**Prdx3 (Thioredoxin-dependent peroxide reductase, mitochondrial), Rattus norvegicus**

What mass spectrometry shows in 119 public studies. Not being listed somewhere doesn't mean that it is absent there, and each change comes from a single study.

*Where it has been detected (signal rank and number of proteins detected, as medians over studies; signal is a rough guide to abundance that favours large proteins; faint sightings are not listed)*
atrial cardiomyocytes — rank 80 of 4400 (1 study)
bone marrow mesenchymal stromal cells — rank 110 of 7300 (1 study)
left ventricle — rank 110 of 5400 (1 study)
right atrium — rank 150 of 5700 (1 study)
left atrium — rank 150 of 5600 (1 study)
right ventricle — rank 120 of 3200 (2 studies, 100 to 140)
kidney tubules — rank 180 of 5900 (1 study)
glomerulus — rank 200 of 6200 (1 study)
kidney — rank 160 of 4000 (6 studies, 140 to 220)
heart left ventricle — rank 140 of 3000 (6 studies, 30 to 490)
prostate — rank 170 of 3900 (1 study)
heart — rank 130 of 2100 (14 studies, middle half 110 to 210)
heart ventricle — rank 160 of 2100 (1 study)
cultured neuronal cells — rank 280 of 6300 (1 study)
cerebral cortex — rank 240 of 3900 (1 study)
skeletal muscle — rank 200 of 2600 (2 studies, 130 to 270)
NR8383 cells — rank 240 of 3700 (2 studies, 200 to 280)
ovary — rank 200 of 2400 (1 study)
cardiomyocytes — rank 250 of 3500 (4 studies, 210 to 1200)
lateral septum — rank 310 of 3800 (1 study)
brain — rank 300 of 3000 (8 studies, middle half 260 to 380)
spinal cord — rank 410 of 5500 (4 studies, 300 to 580)
testis — rank 300 of 3000 (4 studies, 190 to 440)
primary hepatocytes — rank 270 of 2200 (1 study)
muscle — rank 220 of 1400 (1 study)
R28 cells — rank 390 of 4200 (1 study)
retina — rank 170 of 690 (1 study)
frontal cortex — rank 500 of 5800 (2 studies, 310 to 690)
Sertoli cells — rank 450 of 4400 (1 study)
cochlea — rank 310 of 2000 (1 study)
lung — rank 500 of 5100 (3 studies, 400 to 720)
liver — rank 400 of 3000 (14 studies, middle half 350 to 550)
PC12 cells — rank 450 of 3700 (2 studies, 290 to 610)
primitive heart tube — rank 620 of 7100 (1 study)
spleen — rank 380 of 2600 (1 study)
submandibular gland — rank 520 of 4700 (1 study)
neocortex — rank 440 of 3300 (1 study)
hippocampus — rank 490 of 4000 (11 studies, middle half 350 to 520)
thymus — rank 490 of 3800 (1 study)
trigeminal ganglion — rank 560 of 4800 (1 study)
tibialis anterior muscle — rank 200 of 640 (1 study)
astrocytes — rank 380 of 2200 (2 studies, 360 to 400)
RCS cells — rank 470 of 3400 (1 study)
cerebellar white matter — rank 570 of 4900 (1 study)
NR8383 macrophages — rank 300 of 1300 (1 study)
medial prefrontal cortex — rank 570 of 4500 (1 study)
spinal dorsal horn — rank 350 of 1700 (1 study)
cardiac fibroblasts — rank 490 of 2800 (1 study)
gastrocnemius muscle — rank 190 of 400 (1 study)
medial amygdala — rank 660 of 4500 (1 study)
colon — rank 440 of 1800 (1 study)
cortical neurons — rank 600 of 3300 (2 studies)
bronchoalveolar lavage fluid — rank 240 of 470 (1 study)
cerebellum molecular layer — rank 830 of 5100 (1 study)
visual cortex — rank 510 of 1900 (1 study)
C6 cells — rank 380 of 1100 (2 studies, 240 to 530)
INS-1E cells — rank 950 of 6300 (2 studies, 940 to 960)
plantaris muscle — rank 400 of 1100 (1 study)
oligodendrocyte precursor cells — rank 750 of 3400 (1 study)
heart primordium — rank 1100 of 7200 (1 study)
INS-1 832/13 cells — rank 810 of 3200 (1 study)
neurointermediate lobe of pituitary — rank 1300 of 7400 (2 studies)
cardiomyocyte-neuron co-culture — rank 740 of 2500 (1 study)
blood — rank 590 of 1400 (1 study)
INS-1 cells — rank 1200 of 5000 (1 study)
nucleus accumbens — rank 1300 of 5900 (2 studies, 270 to 2400)
spermatocytes — rank 1700 of 4300 (1 study)
spermatids — rank 2500 of 4200 (1 study)

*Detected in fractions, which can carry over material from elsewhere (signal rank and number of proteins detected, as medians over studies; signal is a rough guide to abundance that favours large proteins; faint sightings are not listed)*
juxtamedullary renal cortex, depleted of abundant proteins — rank 140 of 1500 (1 study)
outer renal cortex, depleted of abundant proteins — rank 170 of 1500 (1 study)
frontal cortex, synaptosomes — rank 420 of 6700 (1 study)
hippocampus, synaptosomes — rank 270 of 2100 (1 study)
right ventricle, mitochondria — rank 340 of 2500 (1 study)
kidney, mitochondria — rank 200 of 810 (1 study)
INS-1E cells, membranes — rank 740 of 9300 (1 study)
striatum, membranes — rank 380 of 2400 (1 study)
heart, mitochondria — rank 240 of 790 (1 study)
cardiomyocytes, membranes and myofilaments — rank 420 of 1500 (1 study)
prefrontal cortex, synaptosomes — rank 460 of 1800 (1 study)
hippocampus, synaptoneurosomes — rank 750 of 3800 (1 study)
INS-1E cells, nucleus — rank 1900 of 9300 (1 study)
liver, microsomes — rank 1500 of 5400 (1 study)

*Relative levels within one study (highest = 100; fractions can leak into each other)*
left ventricle 100, right ventricle 97, right atrium 45, left atrium 44
heart 100, skeletal muscle 61, kidney 45, brain 30, down to lung 9
kidney 100, skeletal muscle 46, testis 27, lung 12
kidney 100, testis 56, brain 56, liver 47
fractions of INS-1E cells: membranes 100, whole 86, nucleus 39, cytoplasm 3

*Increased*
membrane-enriched fraction of rat L6 myoblast cell line differentiated into myotubes | 7-day myotubes vs undifferentiated myoblasts | 1.9× (n=3)
rat RCS chondrosarcoma cells | Torin1 vs untreated, wild type | 1.5× (n=4)

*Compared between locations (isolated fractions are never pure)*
Rattus norvegicus | C6 glioma cells vs astrocytes | 1.5× higher (n=11)
Rattus norvegicus | cardiac fibroblasts vs cardiomyocytes | 2× lower (n=3)
Rattus norvegicus INS-1E cells | cytoplasm vs total lysate | 42× lower (n=3)
Rattus norvegicus INS-1E cells | nucleus vs total lysate | 2.3× lower (n=3)
Rattus norvegicus | kidney vs lung | 5.8× higher (n=8, technical repeats)
Rattus norvegicus | kidney vs liver | 2× higher (n=3)
heart tissue of rats | left atrium vs left ventricle | 2.3× lower (n=3)
Rattus norvegicus | lung vs kidney | 8.5× lower (n=4)
Rattus norvegicus | skeletal muscle vs liver, both fresh frozen | 2.7× higher (n=4)
heart tissue of rats | right atrium vs right ventricle | 2.2× lower (n=3)
Rattus norvegicus | leg muscle vs kidney | 2× lower (n=4)
Rattus norvegicus | testis vs kidney | 3.5× lower (n=4)